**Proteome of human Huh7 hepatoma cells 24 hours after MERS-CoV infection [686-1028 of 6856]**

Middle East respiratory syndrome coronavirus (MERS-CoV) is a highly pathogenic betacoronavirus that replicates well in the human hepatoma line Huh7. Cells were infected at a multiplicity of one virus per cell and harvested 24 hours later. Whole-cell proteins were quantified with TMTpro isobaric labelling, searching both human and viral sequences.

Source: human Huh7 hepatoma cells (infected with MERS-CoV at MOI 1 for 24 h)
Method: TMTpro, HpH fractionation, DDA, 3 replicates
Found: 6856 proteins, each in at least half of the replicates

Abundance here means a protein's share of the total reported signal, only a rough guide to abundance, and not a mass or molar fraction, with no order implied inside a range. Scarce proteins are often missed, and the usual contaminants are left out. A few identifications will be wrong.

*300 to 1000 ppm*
ACAD11, Acyl-CoA dehydrogenase family member 11
AGR2, Anterior gradient protein 2 homolog
AHCYL1, S-adenosylhomocysteine hydrolase-like protein 1
AKAP1, A-kinase anchor protein 1, mitochondrial
AP3B1, AP-3 complex subunit beta-1
ATAD3A, ATPase family AAA domain-containing protein 3A
BSG, Basigin
BZW1, eIF5-mimic protein 2
CAD, Multifunctional protein CAD
CLIC1, Chloride intracellular channel protein 1
ECI1, Enoyl-CoA delta isomerase 1, mitochondrial
ECPAS, Proteasome adapter and scaffold protein ECM29
EMC1, ER membrane protein complex subunit 1
ERAP1, Endoplasmic reticulum aminopeptidase 1
ERGIC1, Endoplasmic reticulum-Golgi intermediate compartment protein 1
FN1, Fibronectin
G6PD, Glucose-6-phosphate 1-dehydrogenase
GEMIN5, Gem-associated protein 5
GLG1, Golgi apparatus protein 1
H2AZ2, Histone H2A.V
HEXB, Beta-hexosaminidase subunit beta
HNRNPR, Heterogeneous nuclear ribonucleoprotein R
HTATIP2, Protein HTATIP2
LGALS3, Galectin-3
LMAN2, Vesicular integral-membrane protein VIP36
LRP1, Prolow-density lipoprotein receptor-related protein 1
MANF, Mesencephalic astrocyte-derived neurotrophic factor
MPST, 3-mercaptopyruvate sulfurtransferase
MSH2, DNA mismatch repair protein Msh2
NOC2L, Nucleolar complex protein 2 homolog
NUP50, Nuclear pore complex protein Nup50
OGDH, 2-oxoglutarate dehydrogenase complex component E1
PDS5A, Sister chromatid cohesion protein PDS5 homolog A
PDS5B, Sister chromatid cohesion protein PDS5 homolog B
PEBP1, Phosphatidylethanolamine-binding protein 1
PGRMC1, Membrane-associated progesterone receptor component 1
PSMD6, 26S proteasome non-ATPase regulatory subunit 6
RBM25, RNA-binding protein 25
RCC1, Regulator of chromosome condensation
RDX, Radixin
RPL11, Large ribosomal subunit protein uL5
RPL35, Large ribosomal subunit protein uL29
RPS14, Small ribosomal subunit protein uS11
RPS24, Small ribosomal subunit protein eS24
RPSA, Small ribosomal subunit protein uS2
RRP1B, Ribosomal RNA processing protein 1 homolog B
SEC23IP, SEC23-interacting protein
SEPTIN2, Septin-2
SEPTIN7, Septin-7
SET, Protein SET
SHTN1, Shootin-1
SLC25A5, ADP/ATP translocase 2
SNRPA1, U2 small nuclear ribonucleoprotein A'
SRSF6, Serine/arginine-rich splicing factor 6
TMEM43, Transmembrane protein 43
TPM4, Tropomyosin alpha-4 chain
U2AF2, Splicing factor U2AF 65 kDa subunit
UMPS, Uridine 5'-monophosphate synthase
WDR36, WD repeat-containing protein 36

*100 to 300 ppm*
AASS, Alpha-aminoadipic semialdehyde synthase, mitochondrial
ABCE1, ATP-binding cassette sub-family E member 1
ABCF2, ATP-binding cassette sub-family F member 2
ACAA1, 3-ketoacyl-CoA thiolase, peroxisomal
ACADM, Medium-chain specific acyl-CoA dehydrogenase, mitochondrial
ACOX1, Peroxisomal acyl-coenzyme A oxidase 1
ACSL1, Long-chain-fatty-acid--CoA ligase 1
ADD1, Alpha-adducin
AFDN, Afadin
AHSA1, Activator of 90 kDa heat shock protein ATPase homolog 1
AIMP1, Aminoacyl tRNA synthase complex-interacting multifunctional protein 1
AKAP9, A-kinase anchor protein 9
AKR1C3, Aldo-keto reductase family 1 member C3
ALDH3A2, Aldehyde dehydrogenase family 3 member A2
ALDH5A1, Succinate-semialdehyde dehydrogenase, mitochondrial
ALYREF, THO complex subunit 4
ANPEP, Aminopeptidase N
ANXA7, Annexin A7
AP1G1, AP-1 complex subunit gamma-1
AP1M1, AP-1 complex subunit mu-1
AP3D1, AP-3 complex subunit delta-1
APEX1, DNA repair nuclease/redox regulator APEX1
APOE, Apolipoprotein E
ATP2B1, Plasma membrane calcium-transporting ATPase 1
ATP5IF1, ATPase inhibitor, mitochondrial
ATP6V1B2, V-type proton ATPase subunit B, brain isoform
BAZ1B, Tyrosine-protein kinase BAZ1B
BLMH, Bleomycin hydrolase
BOD1L1, Biorientation of chromosomes in cell division protein 1-like 1
CAPZB, F-actin-capping protein subunit beta
CBX3, Chromobox protein homolog 3
CCDC47, PAT complex subunit CCDC47
CDC5L, Cell division cycle 5-like protein
CEMIP2, Cell surface hyaluronidase CEMIP2
CHAMP1, Chromosome alignment-maintaining phosphoprotein 1
CLGN, Calmegin
CLINT1, Clathrin interactor 1
CLIP1, CAP-Gly domain-containing linker protein 1
CLPTM1, Putative lipid scramblase CLPTM1
CLUH, Clustered mitochondria protein homolog
CMPK1, UMP-CMP kinase
CNN3, Calponin-3
CNPY2, Protein canopy homolog 2
COL2A1, Collagen alpha-1(II) chain
COLGALT1, Procollagen galactosyltransferase 1
CORO1B, Coronin-1B
COX4I1, Cytochrome c oxidase subunit 4 isoform 1, mitochondrial
COX5B, Cytochrome c oxidase subunit 5B, mitochondrial
COX6C, Cytochrome c oxidase subunit 6C
CPNE1, Copine-1
CPS1, Carbamoyl-phosphate synthase [ammonia], mitochondrial
CPSF1, Cleavage and polyadenylation specificity factor subunit 1
CPSF6, Cleavage and polyadenylation specificity factor subunit 6
CRNKL1, Crooked neck-like protein 1
CSNK2A1, Casein kinase II subunit alpha
CYB5B, Cytochrome b5 type B
CYB5R3, NADH-cytochrome b5 reductase 3
CYFIP1, Cytoplasmic FMR1-interacting protein 1
CYP51A1, Lanosterol 14-alpha demethylase
DAP3, Small ribosomal subunit protein mS29
DARS2, Aspartate--tRNA ligase, mitochondrial
DBT, Lipoamide acyltransferase component of branched-chain alpha-keto acid dehydrogenase complex, mitochondrial
DCTN1, Dynactin subunit 1
DCTN2, Dynactin subunit 2
DDX1, ATP-dependent RNA helicase DDX1
DDX54, ATP-dependent RNA helicase DDX54
DDX6, Probable ATP-dependent RNA helicase DDX6
DEK, Protein DEK
DIDO1, Death-inducer obliterator 1
DIS3, Exosome complex exonuclease RRP44
DNAJA1, DnaJ homolog subfamily A member 1
DNAJA3, DnaJ homolog subfamily A member 3, mitochondrial
DNAJB1, DnaJ homolog subfamily B member 1
DNMT1, DNA (cytosine-5)-methyltransferase 1
DOCK7, Dedicator of cytokinesis protein 7
DPP4, Dipeptidyl peptidase 4
DPYSL2, Dihydropyrimidinase-related protein 2
DTYMK, Thymidylate kinase
EEF1D, Elongation factor 1-delta
EIF3E, Eukaryotic translation initiation factor 3 subunit E
EIF3F, Eukaryotic translation initiation factor 3 subunit F
EIF3G, Eukaryotic translation initiation factor 3 subunit G
EIF3H, Eukaryotic translation initiation factor 3 subunit H
EIF5, Eukaryotic translation initiation factor 5
ELP1, Elongator complex protein 1
EML4, Echinoderm microtubule-associated protein-like 4
ENAH, Protein enabled homolog
ETF1, Eukaryotic peptide chain release factor subunit 1
EZR, Ezrin
FAM120A, Constitutive coactivator of PPAR-gamma-like protein 1
FAM3C, Protein FAM3C
FARSB, Phenylalanine--tRNA ligase beta subunit
FLOT1, Flotillin-1
FSCN1, Fascin
FTSJ3, pre-rRNA 2'-O-ribose RNA methyltransferase FTSJ3
G3BP2, Ras GTPase-activating protein-binding protein 2
GALNT1, Polypeptide N-acetylgalactosaminyltransferase 1
GLS, Glutaminase kidney isoform, mitochondrial
GMPS, GMP synthase [glutamine-hydrolyzing]
GNL3, Guanine nucleotide-binding protein-like 3
GOLGA2, Golgin subfamily A member 2
GOLGA3, Golgin subfamily A member 3
GOLM1, Golgi membrane protein 1
GSS, Glutathione synthetase
GSTK1, Glutathione S-transferase kappa 1
H1-1, Histone H1.1
H1-10, Histone H1.10
H2BC26, Histone H2B type 3-B
H6PD, GDH/6PGL endoplasmic bifunctional protein
HK2, Hexokinase-2
HMGA1, High mobility group protein HMG-I/HMG-Y
HMGN1, Non-histone chromosomal protein HMG-14
HMGN2, Non-histone chromosomal protein HMG-17
HNRNPDL, Heterogeneous nuclear ribonucleoprotein D-like
HNRNPH3, Heterogeneous nuclear ribonucleoprotein H3
HNRNPUL1, Heterogeneous nuclear ribonucleoprotein U-like protein 1
IDH3B, Isocitrate dehydrogenase [NAD] subunit beta, mitochondrial
IGF2R, Cation-independent mannose-6-phosphate receptor
IK, Protein Red
IPO5, Importin-5
IPO7, Importin-7
KDM3B, Lysine-specific demethylase 3B
KIF21A, Kinesin-like protein KIF21A
KPNA2, Importin subunit alpha-1
LAMC1, Laminin subunit gamma-1
LARS2, Leucine--tRNA ligase, mitochondrial
LBR, Delta(14)-sterol reductase LBR
LRRC47, Leucine-rich repeat-containing protein 47
LTA4H, Leukotriene A-4 hydrolase
LYAR, Cell growth-regulating nucleolar protein
MARCKSL1, MARCKS-related protein
MAT2A, S-adenosylmethionine synthase isoform type-2
MDC1, Mediator of DNA damage checkpoint protein 1
ME2, NAD-dependent malic enzyme, mitochondrial
MMUT, Methylmalonyl-CoA mutase, mitochondrial
MPHOSPH10, U3 small nucleolar ribonucleoprotein protein MPP10
MRPL1, Large ribosomal subunit protein uL1m
MRPL37, Large ribosomal subunit protein mL37
MRPS22, Small ribosomal subunit protein mS22
MRPS27, Small ribosomal subunit protein mS27
MRPS5, Small ribosomal subunit protein uS5m
MRTO4, mRNA turnover protein 4 homolog
MTDH, Protein LYRIC
MTHFD1L, Monofunctional C1-tetrahydrofolate synthase, mitochondrial
MYDGF, Myeloid-derived growth factor
NADK2, NAD kinase 2, mitochondrial
NCAPD2, Condensin complex subunit 1
NCKAP1, Nck-associated protein 1
NCLN, BOS complex subunit NCLN
NES, Nestin
NFS1, Cysteine desulfurase
NIPBL, Nipped-B-like protein
NLN, Neurolysin, mitochondrial
NSFL1C, NSFL1 cofactor p47
NSUN2, RNA cytosine C(5)-methyltransferase NSUN2
NUDT21, Cleavage and polyadenylation specificity factor subunit 5
NUFIP2, FMR1-interacting protein NUFIP2
NUP153, Nuclear pore complex protein Nup153
OGT, UDP-N-acetylglucosamine--peptide N-acetylglucosaminyltransferase 110 kDa subunit
OLA1, Obg-like ATPase 1
OPA1, Dynamin-like GTPase OPA1, mitochondrial
P4HA2, Prolyl 4-hydroxylase subunit alpha-2
PACSIN2, Protein kinase C and casein kinase substrate in neurons protein 2
PAK2, Serine/threonine-protein kinase PAK 2
PARD3, Partitioning defective 3 homolog
PBRM1, Protein polybromo-1
PBXIP1, Pre-B-cell leukemia transcription factor-interacting protein 1
PCBP1, Poly(rC)-binding protein 1
PCNP, PEST proteolytic signal-containing nuclear protein
PDAP1, 28 kDa heat- and acid-stable phosphoprotein
PDHX, Pyruvate dehydrogenase protein X component, mitochondrial
PDLIM5, PDZ and LIM domain protein 5
PDZK1, Na(+)/H(+) exchange regulatory cofactor NHE-RF3
PHF3, PHD finger protein 3
PHIP, PH-interacting protein
PIGT, GPI-anchor transamidase component PIGT
PLOD1, Procollagen-lysine,2-oxoglutarate 5-dioxygenase 1
PMPCB, Mitochondrial-processing peptidase subunit beta
PNN, Pinin
POLD1, DNA polymerase delta catalytic subunit
PPID, Peptidyl-prolyl cis-trans isomerase D
PPIF, Peptidyl-prolyl cis-trans isomerase F, mitochondrial
PPP2R1A, Serine/threonine-protein phosphatase 2A 65 kDa regulatory subunit A alpha isoform
PRDX5, Peroxiredoxin-5, mitochondrial
PRMT1, Protein arginine N-methyltransferase 1
PRPF4, U4/U6 small nuclear ribonucleoprotein Prp4
PRRC2A, Protein PRRC2A
PSAT1, Phosphoserine aminotransferase
PSMA2, Proteasome subunit alpha type-2
PSMA3, Proteasome subunit alpha type-3
PSMA7, Proteasome subunit alpha type-7
PSMC2, 26S proteasome regulatory subunit 7
PSMD14, 26S proteasome non-ATPase regulatory subunit 14
PSMD7, 26S proteasome non-ATPase regulatory subunit 7
PSME2, Proteasome activator complex subunit 2
PSPC1, Paraspeckle component 1
PTCD3, Small ribosomal subunit protein mS39
PTMA, Prothymosin alpha
PTPN1, Tyrosine-protein phosphatase non-receptor type 1
PYCR2, Pyrroline-5-carboxylate reductase 2
RAB14, Ras-related protein Rab-14
RBM10, RNA-binding protein 10
RBM12, RNA-binding protein 12
RBM17, Splicing factor 45
RECQL, ATP-dependent DNA helicase Q1
REXO4, RNA exonuclease 4
RFC1, Replication factor C subunit 1
RIF1, Telomere-associated protein RIF1
ROCK1, Rho-associated protein kinase 1
RPA1, Replication protein A 70 kDa DNA-binding subunit
RPL14, Large ribosomal subunit protein eL14
RPL18, Large ribosomal subunit protein eL18
RPL31, Large ribosomal subunit protein eL31
RPL32, Large ribosomal subunit protein eL32
RPL38, Large ribosomal subunit protein eL38
RRP15, RRP15-like protein
SAE1, SUMO-activating enzyme subunit 1
SAMM50, Sorting and assembly machinery component 50 homolog
SAP18, Histone deacetylase complex subunit SAP18
SARDH, Sarcosine dehydrogenase, mitochondrial
SARNP, SAP domain-containing ribonucleoprotein
SBDS, Ribosome maturation protein SBDS
SCARB1, Scavenger receptor class B member 1
SEC24C, Protein transport protein Sec24C
SERPINB1, Leukocyte elastase inhibitor
SIN3A, Paired amphipathic helix protein Sin3a
SLC16A3, Monocarboxylate transporter 4
SLC25A1, Tricarboxylate transport protein, mitochondrial
SLK, STE20-like serine/threonine-protein kinase
SMARCC1, SWI/SNF complex subunit SMARCC1
SMARCC2, SWI/SNF complex subunit SMARCC2
SNRNP40, U5 small nuclear ribonucleoprotein 40 kDa protein
SNRPB2, U2 small nuclear ribonucleoprotein B''
SNRPD2, Small nuclear ribonucleoprotein Sm D2
SNTB1, Beta-1-syntrophin
SNX2, Sorting nexin-2
SOAT1, Sterol O-acyltransferase 1
SOD1, Superoxide dismutase [Cu-Zn]
SON, Protein SON
SPATS2L, SPATS2-like protein
SPCS2, Signal peptidase complex subunit 2
SRPRB, Signal recognition particle receptor subunit beta
SRSF7, Serine/arginine-rich splicing factor 7
STIM1, Stromal interaction molecule 1
STMN1, Stathmin
STOM, Stomatin
SUGP2, SURP and G-patch domain-containing protein 2
SUPT5H, Transcription elongation factor SPT5
T2B9U0, 2'-O-methyltransferase from Middle East respiratory syndrome-related coronavirus
TARS1, Threonine--tRNA ligase 1, cytoplasmic
TGM2, Protein-glutamine gamma-glutamyltransferase 2
TIMM50, Mitochondrial import inner membrane translocase subunit TIM50
TM9SF4, Transmembrane 9 superfamily member 4
TMEM214, Transmembrane protein 214
TMTC3, Protein O-mannosyl-transferase TMTC3
TP53BP1, TP53-binding protein 1
TPP2, Tripeptidyl-peptidase 2
TRAM1, Translocating chain-associated membrane protein 1
TRMT10C, tRNA methyltransferase 10 homolog C
TSFM, Elongation factor Ts, mitochondrial
TST, Thiosulfate sulfurtransferase
TXLNA, Alpha-taxilin
TXN, Thioredoxin
UBA2, SUMO-activating enzyme subunit 2
UBR5, E3 ubiquitin-protein ligase UBR5
UFL1, E3 UFM1-protein ligase 1
USP10, Ubiquitin carboxyl-terminal hydrolase 10
USP39, Ubiquitin carboxyl-terminal hydrolase 39
USP5, Ubiquitin carboxyl-terminal hydrolase 5
USP7, Ubiquitin carboxyl-terminal hydrolase 7
UTP14A, U3 small nucleolar RNA-associated protein 14 homolog A
VASP, Vasodilator-stimulated phosphoprotein
VAT1, Synaptic vesicle membrane protein VAT-1 homolog
WDR3, WD repeat-containing protein 3
WDR33, pre-mRNA 3' end processing protein WDR33
WFS1, Wolframin
XRCC1, DNA repair protein XRCC1
XRN2, 5'-3' exoribonuclease 2
YBX1, Y-box-binding protein 1
YLPM1, YLP motif-containing protein 1
YWHAH, 14-3-3 protein eta
ZC3H18, Zinc finger CCCH domain-containing protein 18
ZFR, Zinc finger RNA-binding protein
ZNF326, DBIRD complex subunit ZNF326